Title: Effect of casamino acids on the proteome of wild-type Escherichia coli BW25113 in M9 glucose (1 to 207 of 414)

Wild-type E. coli BW25113 was grown in M9 glucose minimal medium with or without casamino acids, and whole-cell proteomes were compared. Casamino acids are an acid hydrolysate of casein that supplies most amino acids. Acid hydrolysis destroys tryptophan, so tryptophan is largely missing. Cells given amino acids usually grow faster and can switch off many biosynthetic pathways.

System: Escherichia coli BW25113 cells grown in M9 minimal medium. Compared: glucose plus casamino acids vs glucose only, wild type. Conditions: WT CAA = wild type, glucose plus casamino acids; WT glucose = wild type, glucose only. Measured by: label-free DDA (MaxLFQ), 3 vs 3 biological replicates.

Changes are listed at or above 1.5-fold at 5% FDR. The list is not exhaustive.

Of 1521 proteins compared, 120 were higher and 294 lower in “WT CAA” than in “WT glucose”.

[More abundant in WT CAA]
gene name,description,factor,replicates agreeing
kbl,2-amino-3-ketobutyrate coenzyme A ligase,87x,3/3
putA,Bifunctional protein PutA,26x,3/3
gadA,Glutamate decarboxylase alpha,11x,3/3
tdh,L-threonine 3-dehydrogenase,8.7x,3/3
dadX,"Alanine racemase, catabolic",7.3x,3/3
asnA,Aspartate--ammonia ligase,6.1x,3/3
dadA,D-amino acid dehydrogenase,6x,3/3
oppF,Oligopeptide transport ATP-binding protein OppF,5.4x,3/3
oppB,Oligopeptide transport system permease protein OppB,5.2x,3/3
oppD,Oligopeptide transport ATP-binding protein OppD,4.8x,3/3
hdeB,Acid stress chaperone HdeB,4.4x,3/3
lipA,Lipoyl synthase,3.9x,3/3
ddlA,D-alanine--D-alanine ligase A,3.8x,3/3
gcvT,Aminomethyltransferase,3.6x,3/3
hdeA,Acid stress chaperone HdeA,3.5x,3/3
lysU,"Lysine--tRNA ligase, heat inducible",3.5x,3/3
slp,Outer membrane protein Slp,3.5x,3/3
gcvP,Glycine dehydrogenase (decarboxylating),3.4x,3/3
trpA,Tryptophan synthase alpha chain,3.1x,3/3
pckA,Phosphoenolpyruvate carboxykinase (ATP),3.1x,3/3
trpB,Tryptophan synthase beta chain,3x,3/3
yiaD,Probable lipoprotein YiaD,3x,3/3
gcvH,Glycine cleavage system H protein,2.7x,3/3
aroH,"Phospho-2-dehydro-3-deoxyheptonate aldolase, Trp-sensitive",2.7x,3/3
trpE,Anthranilate synthase component 1,2.6x,3/3
trpGD,Bifunctional protein TrpGD,2.6x,3/3
yjbJ,UPF0337 protein YjbJ,2.5x,3/3
trpC,Tryptophan biosynthesis protein TrpCF,2.5x,3/3
ECP_4445,30S ribosomal protein S6,2.4x,2/2
mqo,Malate:quinone oxidoreductase,2.4x,3/3
oppA,Periplasmic oligopeptide-binding protein OppA,2.3x,3/3
ackA,Acetate kinase,2.3x,3/3
frdA,Fumarate reductase flavoprotein subunit,2.2x,3/3
yrfG,GMP/IMP nucleotidase YrfG,2.1x,3/3
dps,DNA protection during starvation protein,2.1x,3/3
mog,Molybdopterin adenylyltransferase,2x,3/3
purD,Phosphoribosylamine--glycine ligase,2x,3/3
pyrG,CTP synthase,2x,3/3
rapA,RNA polymerase-associated protein RapA,2x,3/3
alaA,Glutamate-pyruvate aminotransferase AlaA,2x,3/3
purH,Bifunctional purine biosynthesis protein PurH,2x,3/3
yfdI,Uncharacterized protein YfdI,2x,3/3
yciN,Protein YciN,2x,3/3
speB,Agmatinase,2x,3/3
pta,Phosphate acetyltransferase,1.9x,3/3
nadB,L-aspartate oxidase,1.9x,3/3
plaP,Low-affinity putrescine importer PlaP,1.9x,3/3
mprA,Transcriptional repressor MprA,1.9x,3/3
ybjX,Uncharacterized protein YbjX,1.9x,3/3
pdhR,Pyruvate dehydrogenase complex repressor,1.9x,3/3
deaD,ATP-dependent RNA helicase DeaD,1.8x,3/3
wecC,UDP-N-acetyl-D-mannosamine dehydrogenase,1.8x,3/3
yebG,Uncharacterized protein YebG,1.8x,3/3
nadA,Quinolinate synthase,1.8x,3/3
cspA,Cold shock protein CspA,1.8x,3/3
aceF,Dihydrolipoyllysine-residue acetyltransferase component of pyruvate dehydrogenase complex,1.8x,3/3
yqaB,Fructose-1-phosphate phosphatase YqaB,1.8x,3/3
rnk,Regulator of nucleoside diphosphate kinase,1.8x,3/3
ridA,2-iminobutanoate/2-iminopropanoate deaminase,1.8x,3/3
codB,Cytosine permease,1.8x,3/3
ybjN,Uncharacterized protein YbjN,1.8x,2/2
efp,Elongation factor P,1.8x,3/3
astC,Succinylornithine transaminase,1.8x,3/3
wecG,UDP-N-acetyl-D-mannosaminuronic acid transferase,1.8x,3/3
rlmG,Ribosomal RNA large subunit methyltransferase G,1.8x,3/3
purK,N5-carboxyaminoimidazole ribonucleotide synthase,1.7x,3/3
ygiW,Protein YgiW,1.7x,3/3
trhO,tRNA uridine(34) hydroxylase,1.7x,3/3
pyrH,Uridylate kinase,1.7x,3/3
tsx,Nucleoside-specific channel-forming protein Tsx,1.7x,3/3
miaB,tRNA-2-methylthio-N(6)-dimethylallyladenosine synthase,1.7x,3/3
uvrY,Response regulator UvrY,1.7x,3/3
grcA,Autonomous glycyl radical cofactor,1.7x,3/3
aceE,Pyruvate dehydrogenase E1 component,1.7x,3/3
glmU,Bifunctional protein GlmU,1.7x,3/3
fis,DNA-binding protein Fis,1.7x,3/3
rlmN,Dual-specificity RNA methyltransferase RlmN,1.7x,3/3
rsmG,Ribosomal RNA small subunit methyltransferase G,1.7x,3/3
evgA,DNA-binding transcriptional activator EvgA,1.6x,3/3
gsk,Guanosine-inosine kinase,1.6x,3/3
def,Peptide deformylase,1.6x,3/3
pdxY,Pyridoxal kinase PdxY,1.6x,3/3

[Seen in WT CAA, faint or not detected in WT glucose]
gene name,protein,replicates detected
mtr,Tryptophan-specific transport protein,3/3
eco,Ecotin,3/3
yfcZ,UPF0381 protein YfcZ,3/3
btsT,Pyruvate/proton symporter BtsT,3/3
mlaE,Intermembrane phospholipid transport system permease protein MlaE,3/3

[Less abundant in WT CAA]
symbol,name,factor,replicates agreeing
ilvC,Ketol-acid reductoisomerase (NADP(+)),220x,3/3
argI,Ornithine carbamoyltransferase subunit I,210x,3/3
leuA,2-isopropylmalate synthase,170x,3/3
lysC,Lysine-sensitive aspartokinase 3,100x,3/3
metE,5-methyltetrahydropteroyltriglutamate--homocysteine methyltransferase,94x,3/3
livJ,Leu/Ile/Val-binding protein,92x,3/3
metB,Cystathionine gamma-synthase,82x,3/3
metF,"5,10-methylenetetrahydrofolate reductase",72x,3/3
ilvI,Acetolactate synthase isozyme 3 large subunit,43x,3/3
aroF,"Phospho-2-dehydro-3-deoxyheptonate aldolase, Tyr-sensitive",40x,3/3
metR,HTH-type transcriptional regulator MetR,38x,2/2
artJ,ABC transporter arginine-binding protein 1,35x,3/3
gdhA,NADP-specific glutamate dehydrogenase,24x,3/3
leuC,3-isopropylmalate dehydratase large subunit,24x,3/3
argH,Argininosuccinate lyase,22x,3/3
argD,Acetylornithine/succinyldiaminopimelate aminotransferase,20x,3/3
leuB,3-isopropylmalate dehydrogenase,20x,3/3
leuD,3-isopropylmalate dehydratase small subunit,17x,3/3
livK,Leucine-specific-binding protein,16x,3/3
argG,Argininosuccinate synthase,15x,3/3
argC,N-acetyl-gamma-glutamyl-phosphate reductase,12x,3/3
ilvH,Acetolactate synthase isozyme 3 small subunit,12x,2/2
metQ,D-methionine-binding lipoprotein MetQ,11x,3/3
argE,Acetylornithine deacetylase,11x,3/3
metC,Cystathionine beta-lyase MetC,11x,3/3
modF,ABC transporter ATP-binding protein ModF,8.9x,3/3
folE,GTP cyclohydrolase 1,6.7x,3/3
aceA,Isocitrate lyase,6.2x,3/3
argT,Lysine/arginine/ornithine-binding periplasmic protein,6.2x,3/3
hisC,Histidinol-phosphate aminotransferase,5.9x,3/3
gatB,PTS system galactitol-specific EIIB component,5.7x,3/3
potF,Putrescine-binding periplasmic protein PotF,5.7x,3/3
cusR,Transcriptional regulatory protein CusR,5.5x,3/3
hcxB,Hydroxycarboxylate dehydrogenase B,5.3x,3/3
ompF,Outer membrane porin F,5.3x,3/3
gatY,"D-tagatose-1,6-bisphosphate aldolase subunit GatY",5.3x,3/3
ilvN,Acetolactate synthase isozyme 1 small subunit,5.3x,3/3
thrB,Homoserine kinase,5.2x,3/3
hisD,Histidinol dehydrogenase,5x,3/3
yqhD,NADPH-dependent aldehyde reductase YqhD,5x,3/3
ilvA,L-threonine dehydratase biosynthetic IlvA,5x,3/3
hisG,ATP phosphoribosyltransferase,5x,3/3
thrA,Bifunctional aspartokinase/homoserine dehydrogenase 1,4.8x,3/3
hisJ,Histidine-binding periplasmic protein,4.7x,3/3
pntB,NAD(P) transhydrogenase subunit beta,4.6x,3/3
ilvD,Dihydroxy-acid dehydratase,4.6x,3/3
thrC,Threonine synthase,4.4x,3/3
serA,D-3-phosphoglycerate dehydrogenase,4.4x,3/3
metL,Bifunctional aspartokinase/homoserine dehydrogenase 2,4.4x,3/3
tyrA,T-protein,4.3x,3/3
pntA,NAD(P) transhydrogenase subunit alpha,4.3x,3/3
DNQ45_12795,Alcohol dehydrogenase YqhD,4.3x,3/3
nlpA,Lipoprotein 28,4.2x,3/3
aceB,Malate synthase A,4.2x,3/3
acs,Acetyl-coenzyme A synthetase,4.2x,3/3
pheA,Bifunctional chorismate mutase/prephenate dehydratase,4.1x,3/3
metI,D-methionine transport system permease protein MetI,4x,3/3
ilvB,Acetolactate synthase isozyme 1 large subunit,4x,3/3
aroG,"Phospho-2-dehydro-3-deoxyheptonate aldolase, Phe-sensitive",4x,3/3
gltD,Glutamate synthase [NADPH] small chain,4x,3/3
sstT,Serine/threonine transporter SstT,4x,3/3
gatA,PTS system galactitol-specific EIIA component,4x,3/3
ilvE,Branched-chain-amino-acid aminotransferase,3.9x,3/3
hisF,Imidazole glycerol phosphate synthase subunit HisF,3.9x,3/3
hisB,Histidine biosynthesis bifunctional protein HisB,3.7x,3/3
gltB,Glutamate synthase [NADPH] large chain,3.7x,3/3
metN,Methionine import ATP-binding protein MetN,3.6x,3/3
metH,Methionine synthase,3.6x,3/3
sbp,Sulfate-binding protein,3.5x,3/3
yfcF,Glutathione S-transferase YfcF,3.5x,2/2
mglB,D-galactose/methyl-galactoside binding periplasmic protein MglB,3.5x,3/3
curA,NADPH-dependent curcumin reductase,3.4x,3/3
yghU,Disulfide-bond oxidoreductase YghU,3.4x,3/3
hisI,Histidine biosynthesis bifunctional protein HisIE,3.4x,3/3
aldA,Lactaldehyde dehydrogenase,3.3x,3/3
dppA,Dipeptide-binding protein,3.3x,3/3
hisH,Imidazole glycerol phosphate synthase subunit HisH,3.3x,3/3
gltA,Citrate synthase,3.2x,3/3
lrp,Leucine-responsive regulatory protein,3.1x,3/3
yniA,Probable ketoamine kinase YniA,3.1x,3/3
asd,Aspartate-semialdehyde dehydrogenase,3.1x,3/3
pliG,Inhibitor of g-type lysozyme,3x,2/2
ftnA,Bacterial non-heme ferritin,3x,3/3

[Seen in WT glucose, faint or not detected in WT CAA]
gene,protein name,replicates detected
metAS,Homoserine O-succinyltransferase,3/3
cusF,Cation efflux system protein CusF,3/3
cusB,Cation efflux system protein CusB,3/3
ybdL,Methionine aminotransferase,3/3
cusC,Cation efflux system protein CusC,3/3
yhjE,Inner membrane metabolite transport protein YhjE,3/3
lysA,Diaminopimelate decarboxylase,3/3
ubiH,2-octaprenyl-6-methoxyphenol hydroxylase,3/3
livG,High-affinity branched-chain amino acid transport ATP-binding protein LivG,3/3
lysP,Lysine-specific permease LysP,3/3
mmuM,Homocysteine S-methyltransferase,3/3
yciI,Protein YciI,3/3
hcxA,Hydroxycarboxylate dehydrogenase A,3/3
shiA,Shikimate transporter,3/3
livF,High-affinity branched-chain amino acid transport ATP-binding protein LivF,3/3
dtd,D-aminoacyl-tRNA deacylase,3/3
livM,High-affinity branched-chain amino acid transport system permease protein LivM,3/3
lamB,Maltoporin,3/3
ilvG,Putative acetolactate synthase isozyme 2 large subunit,3/3
mobA,Molybdenum cofactor guanylyltransferase,3/3
nrdF,Ribonucleoside-diphosphate reductase 2 subunit beta,3/3
pdeL,Cyclic di-GMP phosphodiesterase PdeL,3/3
potG,Putrescine transport ATP-binding protein PotG,3/3
yraQ,UPF0718 protein YraQ,3/3
cutA,Divalent-cation tolerance protein CutA,3/3
cstA,Peptide transporter CstA,3/3
SAMEA3472056_04814,Conjugal transfer mating pair stabilization protein TraG,3/3
hisQ,Histidine/lysine/arginine/ornithine transport system permease protein HisQ,3/3
yafJ,Putative glutamine amidotransferase YafJ,3/3
aroM,Protein AroM,3/3
holC,DNA polymerase III subunit chi,3/3
malM,Maltose operon periplasmic protein,3/3
spy,Periplasmic chaperone Spy,3/3
ybiX,PKHD-type hydroxylase YbiX,3/3
nanA,N-acetylneuraminate lyase,3/3
DNQ45_10040,ATP-cone domain-containing protein,3/3
ybhP,Uncharacterized protein YbhP,3/3

Enzymes for making methionine, leucine, isoleucine/valine, arginine and lysine (MetE, MetB, LeuA, IlvC, ArgI, LysC) fall many-fold. Enzymes that break down threonine (Tdh, Kbl), proline (PutA), alanine (DadA, DadX) and glycine (the Gcv system) rise, as does the Opp oligopeptide transporter. The tryptophan synthesis enzymes TrpA through TrpE rise, consistent with tryptophan being scarce in acid-hydrolysed casein.